Signal recognition particle subunit SRP68 (SRP68), Macaca fascicularis

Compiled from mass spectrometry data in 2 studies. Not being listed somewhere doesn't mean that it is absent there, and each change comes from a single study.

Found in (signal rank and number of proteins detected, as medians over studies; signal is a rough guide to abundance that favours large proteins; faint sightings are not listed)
spinal cord — no. 2200 of 5200 (1 study)
cerebral cortex — no. 2300 of 5300 (1 study)
liver — no. 2100 of 4300 (1 study)